## Urine lipids in human diabetic kidney disease compared with healthy controls (positive-ion LC-MS)

Diabetic kidney disease is kidney damage caused by long-standing diabetes, and in this cohort it was confirmed by biopsy. Urine from these patients was compared with urine from healthy volunteers. Lipids were extracted with methanol and ethanol and measured by reversed-phase liquid chromatography and time-of-flight mass spectrometry in positive ion mode.

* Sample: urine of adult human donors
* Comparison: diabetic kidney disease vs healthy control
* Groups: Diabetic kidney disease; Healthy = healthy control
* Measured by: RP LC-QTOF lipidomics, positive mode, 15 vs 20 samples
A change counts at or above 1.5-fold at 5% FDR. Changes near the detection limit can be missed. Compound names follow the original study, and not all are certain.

Of 180 compounds compared, 19 were higher and 9 lower in “Diabetic kidney disease” than in “Healthy”.

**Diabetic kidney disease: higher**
{"Molecule": "PC 36:4", "Fold change": "10×"}
{"Molecule": "PC O-16:1;O_20:4", "Fold change": "9.9×"}
{"Molecule": "PC 34:2", "Fold change": "7.6×"}
{"Molecule": "PC 18:0_20:4", "Fold change": "5.9×"}
{"Molecule": "PC 18:0_18:2", "Fold change": "5.4×"}
{"Molecule": "PC 16:0_20:3", "Fold change": "4.7×"}
{"Molecule": "PC 18:1_20:4", "Fold change": "4.6×"}
{"Molecule": "PC 16:0_22:6", "Fold change": "3.8×"}
{"Molecule": "PC 34:1", "Fold change": "3.6×"}
{"Molecule": "PC 16:1_20:2", "Fold change": "3.6×"}
{"Molecule": "PC O-38:5", "Fold change": "3.4×"}
{"Molecule": "PC 36:0", "Fold change": "2×"}
{"Molecule": "LPC 18:2", "Fold change": "2×"}
{"Molecule": "LPC 18:1", "Fold change": "1.9×"}
{"Molecule": "PC O-36:4", "Fold change": "1.7×"}
{"Molecule": "PC O-18:0_18:3;O", "Fold change": "1.7×"}
{"Molecule": "PC 20:2_20:4", "Fold change": "1.6×"}
{"Molecule": "TG 16:1_18:1_18:1", "Fold change": "1.5×"}
{"Molecule": "TG 16:0_18:1_18:2", "Fold change": "1.5×"}

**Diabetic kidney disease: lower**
{"Molecule": "CAR 11:1", "Fold change": "4.4×"}
{"Molecule": "CAR 9:0", "Fold change": "4×"}
{"Molecule": "CAR 8:1", "Fold change": "3×"}
{"Molecule": "CAR 11:0", "Fold change": "3×"}
{"Molecule": "CAR 12:1", "Fold change": "2.5×"}
{"Molecule": "CAR 10:0", "Fold change": "2.5×"}
{"Molecule": "CAR 10:2", "Fold change": "2.5×"}
{"Molecule": "CAR 12:2", "Fold change": "2.1×"}
{"Molecule": "FA 20:5;O", "Fold change": "1.7×"}

Many phosphatidylcholines and lysophosphatidylcholines were higher in diabetic kidney disease urine, while a series of medium-chain acylcarnitines (8 to 12 carbons) was lower. Phosphatidylcholines are the main surface lipids of plasma lipoproteins, so their rise is consistent with lipoproteins leaking through a damaged glomerular filter, as happens in proteinuric disease. The chain assignments of several ether and oxidized phosphatidylcholines are tentative.